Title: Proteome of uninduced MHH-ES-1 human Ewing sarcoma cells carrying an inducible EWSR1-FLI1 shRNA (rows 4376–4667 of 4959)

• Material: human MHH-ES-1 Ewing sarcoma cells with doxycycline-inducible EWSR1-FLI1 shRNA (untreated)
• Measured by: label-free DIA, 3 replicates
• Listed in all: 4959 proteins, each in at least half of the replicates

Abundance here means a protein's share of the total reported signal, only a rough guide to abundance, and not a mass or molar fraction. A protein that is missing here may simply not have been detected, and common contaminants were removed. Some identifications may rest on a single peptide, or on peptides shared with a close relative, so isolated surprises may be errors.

symbol,abundance (ppm)
CDYL,4.3
SERPINB8,4.3
MCFD2,4.3
COMMD2,4.3
SPP2,4.2
POLR2F,4.2
TSSC4,4.2
ENY2,4.2
STON1,4.2
SLC43A2,4.2
ABAT,4.2
ALOX5,4.2
FHL1,4.2
STAT2,4.1
ALAD,4.1
KIN,4.1
ASCC1,4.1
KATNA1,4.1
C3orf38,4.1
FIBP,4.1
RASAL2,4.1
TAF5L,4.1
SLC41A3,4.1
COMMD10,4.1
YIPF4,4
TCEA3,4
IGFBP2,4
ACOT1,4
IL16,4
ATE1,4
NRF1,4
NOMO1,4
STX10,4
POGK,4
FAM114A1,4
NEU1,3.9
MEX3A,3.9
IVNS1ABP,3.9
CNPY4,3.9
PLGRKT,3.9
NKAP,3.9
IMPA2,3.9
TRIQK,3.9
UQCRH,3.9
MTSS2,3.9
ZNF280D,3.9
PKP2,3.9
MIB2,3.9
TARS3,3.9
MYL12A,3.8
EPHB4,3.8
OARD1,3.8
TMED3,3.8
EP300,3.8
FCSK,3.8
RAB3B,3.8
GOSR1,3.8
DNMT3A,3.8
TEX9,3.8
TRIM71,3.7
ATP5MJ,3.7
TMA7,3.7
POGLUT2,3.7
DCAF6,3.7
COMMD4,3.7
MTA3,3.7
POLR2L,3.7
C5orf22,3.7
H1-3,3.7
PJA2,3.6
PTEN,3.6
CCDC8,3.6
MTMR9,3.6
SH3BGRL,3.6
MED8,3.6
KLHL22,3.6
PTCD1,3.6
CBX2,3.6
RGS10,3.6
TMEM161A,3.6
EMP3,3.6
HMGXB4,3.5
CRIPT,3.5
SERPINB9,3.5
G6PC3,3.5
CNRIP1,3.5
GTF2IRD1,3.5
AMFR,3.5
TBCEL,3.5
RAB3D,3.5
PCDHA13,3.5
ABHD14B,3.5
MEST,3.5
FGD3,3.5
PTDSS2,3.4
SUPT4H1,3.4
LTBR,3.4
MED12,3.4
GDE1,3.4
SLC5A3,3.4
TTL,3.4
MICU2,3.4
RBFOX2,3.4
PTPN9,3.4
CDCA5,3.4
ACTB,3.4
NAT14,3.4
SNAPIN,3.4
SELENON,3.4
PTGR2,3.4
UBE2J1,3.4
SLAIN2,3.4
RNF169,3.4
ERC2,3.3
STING1,3.3
CHMP1B,3.3
CENPC,3.3
MTX3,3.3
REEP4,3.3
KDELR1,3.3
GPATCH11,3.3
MOB2,3.3
ABCB8,3.3
SH3BGRL2,3.3
ZMAT2,3.3
RIOX1,3.3
ATP5IF1,3.3
CRLF3,3.3
PSD4,3.3
TNIK,3.3
ZC3H8,3.3
NDUFA8,3.3
GPSM1,3.2
ZNRD2,3.2
BCR,3.2
MT-ND6,3.2
AGO1,3.2
ZNF268,3.2
GSTA2,3.2
SLC7A1,3.2
RRAGC,3.2
RUSF1,3.2
MED4,3.2
MT-ND2,3.2
SLC48A1,3.2
TOP3A,3.2
WRN,3.2
TMEM168,3.2
ARF3,3.2
ACSF3,3.1
YIPF3,3.1
NDUFB1,3.1
DNASE2,3.1
VPS26C,3.1
CAMK4,3.1
ADD2,3.1
C17orf75,3.1
BCL2L1,3.1
GTPBP3,3.1
MTSS1,3.1
COMMD1,3.1
BRMS1,3.1
TMEM9,3.1
NUDT19,3.1
NCOA6,3.1
ERGIC2,3.1
PTPN7,3.1
RRAS,3
CYSTM1,3
POP4,3
SHANK2,3
ADPRH,3
GCSH,3
NUMBL,3
MALT1,3
L1CAM,3
TMEM131,3
F3,3
VPS37B,3
STAG2,3
ZFAND5,3
GNAS,3
MBLAC2,3
RBL1,2.9
ISCA1,2.9
ATG4C,2.9
WASHC3,2.9
NOVA2,2.9
CGNL1,2.9
DPY19L1,2.9
UBE2L6,2.9
SLC12A7,2.9
DTX3L,2.9
ZNF197,2.9
ZNF687,2.9
PTP4A2,2.9
ABRACL,2.9
KRAS,2.9
MYPN,2.8
RBM45,2.8
SCUBE3,2.8
F2R,2.8
NSMCE2,2.8
THADA,2.8
CAAP1,2.8
CD82,2.8
ABCB10,2.8
DNAJC16,2.7
SELENOH,2.7
TTC38,2.7
ADAMTS4,2.7
PHF21A,2.7
MINK1,2.7
TRMT11,2.7
NDUFC2,2.7
ORMDL1,2.7
SCAI,2.7
TAOK2,2.7
IFRD2,2.6
TMEM256,2.6
TSPAN13,2.6
KIAA1143,2.6
KGD4,2.6
CHEK2,2.6
FAM76B,2.6
PI15,2.6
MRFAP1,2.6
TMEM179B,2.6
SMARCD3,2.6
MRTFB,2.6
SEPTIN4,2.6
GLRX,2.6
RAB30,2.6
ACAD10,2.6
CREG1,2.5
TAF4,2.5
ALKBH2,2.5
INPP5B,2.5
CD9,2.5
EBF3,2.5
CASK,2.5
PRAME,2.5
POU2F1,2.5
CIAO2A,2.5
LEPR,2.5
DOLPP1,2.5
MT-CO3,2.5
TAOK3,2.5
ATF7,2.4
HDHD3,2.4
SFXN4,2.4
BSDC1,2.4
WFS1,2.4
ABHD11,2.4
B3GAT3,2.4
UBE2E3,2.4
TSEN34,2.4
ASB6,2.4
HKDC1,2.4
RRAGA,2.4
TOX2,2.4
THSD4,2.4
COL4A2,2.4
RAB22A,2.4
PXMP2,2.4
WWC1,2.4
OIP5,2.4
DAPK3,2.4
NMNAT1,2.3
RAB33B,2.3
MED30,2.3
TIMM13,2.3
PIP4K2A,2.3
RNF113A,2.3
TPD52L1,2.3
TIPIN,2.3
SLC35E1,2.3
MBD1,2.3
CORO2A,2.3
POM121C,2.3
MFSD10,2.3
INO80,2.3
PSMG3,2.2
ABL2,2.2
POGLUT1,2.2
PRKAB1,2.2
SECISBP2,2.2
SLC39A14,2.2
ACSF2,2.2
GRAMD4,2.2
PTS,2.2
SETDB1,2.2